PF3D7_1103600 – Actin-like protein, putative in Plasmodium falciparum

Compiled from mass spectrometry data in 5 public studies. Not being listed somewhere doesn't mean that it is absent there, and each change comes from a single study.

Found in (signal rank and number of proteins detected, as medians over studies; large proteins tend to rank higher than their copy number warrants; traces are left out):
cultured cells [no. 1200 of 3800 (2 studies, 990 to 1400)]
asexual blood stage (Plasmodium falciparum with Homo sapiens) [no. 1700 of 5900 (1 study)]
gametocytes [no. 1500 of 4300 (1 study)]
cultured cells (Plasmodium falciparum with Homo sapiens) [no. 1600 of 2600 (1 study)]

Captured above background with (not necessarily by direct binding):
PHD2-GFP pull-down vs control beads [GFP-trap pull-downs from nuclear extract of mixed-stage asexual Plasmodium falciparum 3D7 parasites]: 4.2-fold (n=4)
BDP1-GFP pull-down vs control beads [GFP-trap pull-downs from nuclear extract of mixed-stage asexual Plasmodium falciparum 3D7 parasites]: 3.6-fold (n=4)
PF3D7_0306100-GFP pull-down vs control beads [GFP-trap pull-downs from nuclear extract of mixed-stage asexual Plasmodium falciparum 3D7 parasites]: 3-fold (n=4)
PF3D7_1451200-GFP pull-down vs control beads [GFP-trap pull-downs from nuclear extract of mixed-stage asexual Plasmodium falciparum 3D7 parasites]: 2.5-fold (n=4)